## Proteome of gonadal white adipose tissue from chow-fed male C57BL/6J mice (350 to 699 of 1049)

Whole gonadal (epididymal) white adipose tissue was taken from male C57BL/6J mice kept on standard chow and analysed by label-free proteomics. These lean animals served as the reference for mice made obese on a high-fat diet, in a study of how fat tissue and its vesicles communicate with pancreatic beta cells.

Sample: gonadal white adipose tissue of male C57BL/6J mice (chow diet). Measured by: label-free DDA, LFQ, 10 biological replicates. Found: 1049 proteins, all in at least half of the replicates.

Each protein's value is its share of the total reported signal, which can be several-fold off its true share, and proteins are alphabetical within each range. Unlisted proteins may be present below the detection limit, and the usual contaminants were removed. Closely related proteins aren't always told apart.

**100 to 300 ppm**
gene_name,name
Acaa1a,"3-ketoacyl-CoA thiolase A, peroxisomal"
Acat1,"Acetyl-CoA acetyltransferase, mitochondrial"
Acat2,"Acetyl-CoA acetyltransferase, cytosolic"
Aco1,Cytoplasmic aconitate hydratase
Adhfe1,"Hydroxyacid-oxoacid transhydrogenase, mitochondrial"
Adk,Adenosine kinase
Afm,Afamin
Agpat2,1-acyl-sn-glycerol-3-phosphate acyltransferase beta
Alcam,CD166 antigen
Aldh7a1,Alpha-aminoadipic semialdehyde dehydrogenase
Aldh9a1,4-trimethylaminobutyraldehyde dehydrogenase
Ano10,Anoctamin-10
Anxa11,Annexin A11
Apoh,Beta-2-glycoprotein 1
Asns,Asparagine synthetase [glutamine-hydrolyzing]
Atl3,Atlastin-3
Atp1b3,Sodium/potassium-transporting ATPase subunit beta-3
Atp2a2,Sarcoplasmic/endoplasmic reticulum calcium ATPase 2
Atp5f1c,"ATP synthase F(1) complex subunit gamma, mitochondrial"
Atp5pf,"ATP synthase peripheral stalk subunit F6, mitochondrial"
Atp6v0a1,V-type proton ATPase 116 kDa subunit a 1
Atp6v0d1,V-type proton ATPase subunit d 1
Atp6v1e1,V-type proton ATPase subunit E 1
Banf1,Barrier-to-autointegration factor
C1qbp,"Complement component 1 Q subcomponent-binding protein, mitochondrial"
Ca1,Carbonic anhydrase 1
Ca5b,"Carbonic anhydrase 5B, mitochondrial"
Cbr1,Carbonyl reductase [NADPH] 1
Cd1d1/Cd1d2,Antigen-presenting glycoprotein CD1d1
Clybl,"Citramalyl-CoA lyase, mitochondrial"
Cmbl,Carboxymethylenebutenolidase homolog
Cnpy2,Protein canopy homolog 2
Cox7a2,"Cytochrome c oxidase subunit 7A2, mitochondrial"
Cpne3,Copine-3
Csrp1,Cysteine and glycine-rich protein 1
Cstb,Cystatin-B
Ctsa,Lysosomal protective protein
Ctsc,Dipeptidyl peptidase 1
Dgat1,Diacylglycerol O-acyltransferase 1
Dhrs7,Dehydrogenase/reductase SDR family member 7
Dhrs7b,Dehydrogenase/reductase SDR family member 7B
Dlst,"Dihydrolipoyllysine-residue succinyltransferase component of 2-oxoglutarate dehydrogenase complex, mitochondrial"
Dnajc13,DnaJ heat shock protein family (Hsp40) member C13
Dnajc5,DnaJ homolog subfamily C member 5
Eef1d,Elongation factor 1-delta
Ehd1,EH domain-containing protein 1
Emc8,ER membrane protein complex subunit 8
Ephx1,Epoxide hydrolase 1
Ephx2,Bifunctional epoxide hydrolase 2
Erlin2,Erlin-2
Erp44,Endoplasmic reticulum resident protein 44
Etfdh,"Electron transfer flavoprotein-ubiquinone oxidoreductase, mitochondrial"
Fabp1,"Fatty acid-binding protein, liver"
Fetub,Fetuin-B
Flna,Filamin-A
Flot1,Flotillin-1
Fth1,Ferritin heavy chain
Gatd3,"Glutamine amidotransferase-like class 1 domain-containing protein 3, mitochondrial"
Gbe1,"1,4-alpha-glucan-branching enzyme"
Gda,Guanine deaminase
Glb1,Beta-galactosidase
Glo1,Lactoylglutathione lyase
Got2,"Aspartate aminotransferase, mitochondrial"
Gpm6a,Neuronal membrane glycoprotein M6-a
Gpx3,Glutathione peroxidase 3
Grhpr,Glyoxylate reductase/hydroxypyruvate reductase
Hadhb,"Trifunctional enzyme subunit beta, mitochondrial"
Hibch,"3-hydroxyisobutyryl-CoA hydrolase, mitochondrial"
Hint1,Adenosine 5'-monophosphoramidase HINT1
Hnrnpa3,Heterogeneous nuclear ribonucleoprotein A3
Hrg,Histidine-rich glycoprotein
Hyou1,Hypoxia up-regulated protein 1
Idh3a,"Isocitrate dehydrogenase [NAD] subunit alpha, mitochondrial"
Ighg2c,Immunoglobulin heavy constant gamma 2C
Inhca,Inhibitor of carbonic anhydrase
Itgav,Integrin alpha-V
Lamp2,Lysosome-associated membrane glycoprotein 2
Ldhb,L-lactate dehydrogenase B chain
Lman1,Protein ERGIC-53
Lman2,Vesicular integral-membrane protein VIP36
Lrg1,Leucine-rich HEV glycoprotein
Lrpap1,Alpha-2-macroglobulin receptor-associated protein
Maoa,Amine oxidase [flavin-containing] A
Mccc2,"Methylcrotonoyl-CoA carboxylase beta chain, mitochondrial"
Mgl2,Macrophage galactose N-acetyl-galactosamine specific lectin 2
Mif,Macrophage migration inhibitory factor
Mmut,"Methylmalonyl-CoA mutase, mitochondrial"
Mrc1,Macrophage mannose receptor 1
Mtarc2,Mitochondrial amidoxime reducing component 2
Myl12b,Myosin regulatory light chain 12B
Napa,Alpha-soluble NSF attachment protein
Ndufs2,"NADH dehydrogenase [ubiquinone] iron-sulfur protein 2, mitochondrial"
Ndufs3,"NADH dehydrogenase [ubiquinone] iron-sulfur protein 3, mitochondrial"
Ndufv1,"NADH dehydrogenase [ubiquinone] flavoprotein 1, mitochondrial"
Nedd4,E3 ubiquitin-protein ligase NEDD4
Negr1,Neuronal growth regulator 1
Nomo1,BOS complex subunit NOMO1
Oat,"Ornithine aminotransferase, mitochondrial"
Ogn,Mimecan
Orm1/Orm2,Alpha-1-acid glycoprotein 1
Pccb,"Propionyl-CoA carboxylase beta chain, mitochondrial"
Pck1,"Phosphoenolpyruvate carboxykinase, cytosolic [GTP]"
Phb2,Prohibitin-2
Plg,Plasminogen
Ppib,Peptidyl-prolyl cis-trans isomerase B
Ppp2ca/Ppp2cb,Serine/threonine-protein phosphatase 2A catalytic subunit alpha isoform
Prelp,Prolargin
Psat1,Phosphoserine aminotransferase
Psma1,Proteasome subunit alpha type-1
Psma4,Proteasome subunit alpha type-4
Psma6,Proteasome subunit alpha type-6
Psma7,Proteasome subunit alpha type-7
Pygl,"Glycogen phosphorylase, liver form"
Q91V76,Ester hydrolase C11orf54 homolog
Rab1b,Ras-related protein Rab-1B
Rac1/Rac3/Rac2,Ras-related C3 botulinum toxin substrate 1
Rack1,Small ribosomal subunit protein RACK1
Rap1a,Ras-related protein Rap-1A
Rnh1,Ribonuclease inhibitor
Rpl12,Large ribosomal subunit protein uL11
Rpl7,Large ribosomal subunit protein uL30
Rpl7a,Large ribosomal subunit protein eL8
Rplp0,Large ribosomal subunit protein uL10
Rps15a,Small ribosomal subunit protein uS8
Rps2,Small ribosomal subunit protein uS5
Rps25,Small ribosomal subunit protein eS25
Rps4x,Small ribosomal subunit protein eS4
Rps8,Small ribosomal subunit protein eS8
Rps9,Small ribosomal subunit protein uS4
Rpsa,Small ribosomal subunit protein uS2
S100a13,Protein S100-A13
S100a6,Protein S100-A6
Scarb2,Lysosome membrane protein 2
Scd1/Scd3/Scd2,Acyl-CoA desaturase 1
Serpinf2,Alpha-2-antiplasmin
Sgcd,Delta-sarcoglycan
Sh3bgrl,Adapter Sh3bgrl
Slc25a4,ADP/ATP translocase 1
Slc2a4,"Solute carrier family 2, facilitated glucose transporter member 4"
Sod2,"Superoxide dismutase [Mn], mitochondrial"
Sord,Sorbitol dehydrogenase
Sparc,SPARC
Spr,Sepiapterin reductase
St13,Hsc70-interacting protein
Steap4,Metalloreductase STEAP4
Tagln2,Transgelin-2
Tgm2,Protein-glutamine gamma-glutamyltransferase 2
Tm9sf3,Transmembrane 9 superfamily member 3
Tmed4,Transmembrane emp24 domain-containing protein 4
Tmed5,Transmembrane emp24 domain-containing protein 5
Tpt1,Translationally-controlled tumor protein
Tst,Thiosulfate sulfurtransferase
Tubb5,Tubulin beta-5 chain
Txndc5,Thioredoxin domain-containing protein 5
Uba1,Ubiquitin-like modifier-activating enzyme 1
Uqcrh,"Cytochrome b-c1 complex subunit 6, mitochondrial"
Vcl,Vinculin
Vtn,Vitronectin
Zyx,Zyxin

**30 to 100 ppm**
gene,name
Aacs,Acetoacetyl-CoA synthetase
Abhd14b,Putative protein-lysine deacylase ABHD14B
Acad9,"Complex I assembly factor ACAD9, mitochondrial"
Acadvl,"Very long-chain specific acyl-CoA dehydrogenase, mitochondrial"
Ace,Angiotensin-converting enzyme
Actr3,Actin-related protein 3
Adgre5,Adhesion G protein-coupled receptor E5
Agpat3,1-acyl-sn-glycerol-3-phosphate acyltransferase gamma
Agt,Angiotensinogen
Ahcyl2,Putative adenosylhomocysteinase 3
Aldh3a2,Aldehyde dehydrogenase family 3 member A2
Aldh3b2/Aldh3b3/Aldh3b1,Aldehyde dehydrogenase family 3 member B2
Aldh4a1,"Delta-1-pyrroline-5-carboxylate dehydrogenase, mitochondrial"
Apoc3,Apolipoprotein C-III
Atp1a2,Sodium/potassium-transporting ATPase subunit alpha-2
Atp5f1d,"ATP synthase F(1) complex subunit delta, mitochondrial"
Atp5pb,"ATP synthase peripheral stalk subunit b, mitochondrial"
Atp6v1c1,V-type proton ATPase subunit C 1
Azgp1,Zinc-alpha-2-glycoprotein
Blmh,Bleomycin hydrolase
Bpgm,Bisphosphoglycerate mutase
Bphl,Serine hydrolase BPHL
Bpnt1,"3'(2'),5'-bisphosphate nucleotidase 1"
C8a,Complement component C8 alpha chain
C8b,Complement component C8 beta chain
Capza2,F-actin-capping protein subunit alpha-2
Capzb,F-actin-capping protein subunit beta
Cast,Calpastatin
Cbr2,Carbonyl reductase [NADPH] 2
Cd14,Monocyte differentiation antigen CD14
Cd302,CD302 antigen
Cd82,CD82 antigen
Cdc42,Cell division control protein 42 homolog
Cfh,Complement factor H
Cfi,Complement factor I
Chp1,Calcineurin B homologous protein 1
Clic1,Chloride intracellular channel protein 1
Clic4,Chloride intracellular channel protein 4
Clu,Clusterin
Comt,Catechol O-methyltransferase
Cox5b,"Cytochrome c oxidase subunit 5B, mitochondrial"
Cpne1,Copine-1
Cpne2,Copine-2
Cpt2,"Carnitine O-palmitoyltransferase 2, mitochondrial"
Csnk2a1,Casein kinase II subunit alpha
Cst3,Cystatin-C
Cycs,"Cytochrome c, somatic"
Cyp20a1,Cytochrome P450 20A1
Dbt,"Lipoamide acyltransferase component of branched-chain alpha-keto acid dehydrogenase complex, mitochondrial"
Decr1,"2,4-dienoyl-CoA reductase [(3E)-enoyl-CoA-producing], mitochondrial"
Dnpep,Aspartyl aminopeptidase
Dpp3,Dipeptidyl peptidase 3
Echs1,"Enoyl-CoA hydratase, mitochondrial"
Eef1b,Elongation factor 1-beta
Eef1g,Elongation factor 1-gamma
Efemp1,EGF-containing fibulin-like extracellular matrix protein 1
Egfr,Epidermal growth factor receptor
Eloc,Elongin-C
Emc2,ER membrane protein complex subunit 2
Emc7,Endoplasmic reticulum membrane protein complex subunit 7
Endod1,Endonuclease domain-containing 1 protein
Erap1,Endoplasmic reticulum aminopeptidase 1
Erp29,Endoplasmic reticulum resident protein 29
Esyt2,Extended synaptotagmin-2
F11r,Junctional adhesion molecule A
F3,Tissue factor
Fhl1,Four and a half LIM domains protein 1
Fkbp1a,Peptidyl-prolyl cis-trans isomerase FKBP1A
Fkbp2,Peptidyl-prolyl cis-trans isomerase FKBP2
Fmo1,Flavin-containing monooxygenase 1
Fmo2,Dimethylaniline monooxygenase [N-oxide-forming] 2
Fscn1,Fascin
Ftl1,Ferritin light chain 1
Galm,Galactose mutarotase
Galnt2,Polypeptide N-acetylgalactosaminyltransferase 2
Gdi1,Rab GDP dissociation inhibitor alpha
Ggt5,Glutathione hydrolase 5 proenzyme
Glod4,Glyoxalase domain-containing protein 4
Gnas,Guanine nucleotide-binding protein G(s) subunit alpha isoforms XLas
Gng12,Guanine nucleotide-binding protein G(I)/G(S)/G(O) subunit gamma-12
Gpx4,Phospholipid hydroperoxide glutathione peroxidase GPX4
Gsr,"Glutathione reductase, mitochondrial"
Gsta4,Glutathione S-transferase A4
Gstm5,Glutathione S-transferase Mu 5
Gsto1,Glutathione S-transferase omega-1
H2-Ab1,"H-2 class II histocompatibility antigen, A beta chain"
Hagh,"Hydroxyacylglutathione hydrolase, mitochondrial"
Hebp1,Heme-binding protein 1
Hibadh,"3-hydroxyisobutyrate dehydrogenase, mitochondrial"
Hint2,Adenosine 5'-monophosphoramidase HINT2
Hprt1,Hypoxanthine-guanine phosphoribosyltransferase
Hsd17b10,3-hydroxyacyl-CoA dehydrogenase type-2
Hsd17b11,Estradiol 17-beta-dehydrogenase 11
Hsp90aa1,Heat shock protein HSP 90-alpha
Hspb1,Heat shock protein beta-1
Hspg2,Basement membrane-specific heparan sulfate proteoglycan core protein
Iars2,"Isoleucine--tRNA ligase, mitochondrial"
Idh3b,Isocitrate dehydrogenase
Idh3g,"Isocitrate dehydrogenase [NAD] subunit gamma 1, mitochondrial"
Igha,Ig alpha chain C region
Igsf8,Immunoglobulin superfamily member 8
Immt,MICOS complex subunit Mic60
Isoc1,Isochorismatase domain-containing protein 1
Itgb2,Integrin beta-2
Itgb5,Integrin beta-5
Itih2,Inter-alpha-trypsin inhibitor heavy chain H2
Lcp1,Plastin-2
Letm1,Mitochondrial proton/calcium exchanger protein
Lgals3,Galectin-3
Lipe,Hormone-sensitive lipase
Lman2l,VIP36-like protein
Lrrc59,Leucine-rich repeat-containing protein 59
Map4,Microtubule-associated protein 4
Mccc1,"Methylcrotonoyl-CoA carboxylase subunit alpha, mitochondrial"
Mogat1,2-acylglycerol O-acyltransferase 1
Mtap,S-methyl-5'-thioadenosine phosphorylase
Naalad2,N-acetylated-alpha-linked acidic dipeptidase 2
Nampt,Nicotinamide phosphoribosyltransferase
Ncstn,Nicastrin
Ndufb5,"NADH dehydrogenase [ubiquinone] 1 beta subcomplex subunit 5, mitochondrial"
Ndufb9,NADH dehydrogenase [ubiquinone] 1 beta subcomplex subunit 9
Ndufv2,"NADH dehydrogenase [ubiquinone] flavoprotein 2, mitochondrial"
Npepps,Puromycin-sensitive aminopeptidase
Nt5c,"5'(3')-deoxyribonucleotidase, cytosolic type"
P06330,Ig heavy chain V region AC38 205.12
Pafah1b1,Platelet-activating factor acetylhydrolase IB subunit beta
Pdcd6,Programmed cell death protein 6
Pdhx,"Pyruvate dehydrogenase protein X component, mitochondrial"
Pdlim1,PDZ and LIM domain protein 1
Pdxk,Pyridoxal kinase
Pgls,6-phosphogluconolactonase
Phgdh,D-3-phosphoglycerate dehydrogenase
Pigs,GPI-anchor transamidase component PIGS
Ppic,Peptidyl-prolyl cis-trans isomerase C
Ppp1ca/Ppp1cc,Serine/threonine-protein phosphatase PP1-alpha catalytic subunit
Prep,Prolyl endopeptidase
Prnp,Major prion protein
Psma2,Proteasome subunit alpha type-2
Psma3,Proteasome subunit alpha type-3
Psmb3,Proteasome subunit beta type-3
Psmb4,Proteasome subunit beta type-4
Ptgis,Prostacyclin synthase
Pvr,Poliovirus receptor
Qdpr,Dihydropteridine reductase
Rab11b/Rab11a,Ras-related protein Rab-11B
Rab2a/Rab2b,Ras-related protein Rab-2A
Rab7a,Ras-related protein Rab-7a
Ran/Rasl2-9,GTP-binding nuclear protein Ran
Ranbp1,Ran-specific GTPase-activating protein
Rcn2,Reticulocalbin-2
Rdx,Radixin
Retn,Resistin
Rnpep,Aminopeptidase B
Rpl10a,Large ribosomal subunit protein uL1
Rpl13a,Large ribosomal subunit protein uL13
Rpl18a,Large ribosomal subunit protein eL20
Rpl27a,Large ribosomal subunit protein uL15
Rpl3,Large ribosomal subunit protein uL3
Rpl4,Large ribosomal subunit protein uL4
Rplp2,Large ribosomal subunit protein P2
Rps12,Small ribosomal subunit protein eS12
Rps16,Small ribosomal subunit protein uS9
Rps20,Small ribosomal subunit protein uS10
S100a10,Protein S100-A10
Sacm1l,Phosphatidylinositol-3-phosphatase SAC1
Samhd1,Deoxynucleoside triphosphate triphosphohydrolase SAMHD1
Sdhb,"Succinate dehydrogenase [ubiquinone] iron-sulfur subunit, mitochondrial"
Sec11a,Signal peptidase complex catalytic subunit SEC11A
Serpina6,Corticosteroid-binding globulin
Serping1,Plasma protease C1 inhibitor
Sfxn1,Sideroflexin-1
Slc25a1,"Tricarboxylate transport protein, mitochondrial"
Slc27a1,Long-chain fatty acid transport protein 1
Slc4a1,Band 3 anion transport protein
Spcs2,Signal peptidase complex subunit 2
Ssr4,Translocon-associated protein subunit delta
Stip1,Stress-induced-phosphoprotein 1
Suclg1,"Succinate--CoA ligase [ADP/GDP-forming] subunit alpha, mitochondrial"
Tagln,Transgelin
Tecr,Very-long-chain enoyl-CoA reductase
Tgfbi,Transforming growth factor-beta-induced protein ig-h3
Thbd,Thrombomodulin
Tm9sf2,Transmembrane 9 superfamily member 2
Tpm1,Tropomyosin alpha-1 chain
Tufm,"Elongation factor Tu, mitochondrial"
Txndc17,Thioredoxin domain-containing protein 17
Vat1,Synaptic vesicle membrane protein VAT-1 homolog
Vdac3,Non-selective voltage-gated ion channel VDAC3
Vps13c,Intermembrane lipid transfer protein VPS13C
Wars1,"Tryptophan--tRNA ligase, cytoplasmic"
Ywhah,14-3-3 protein eta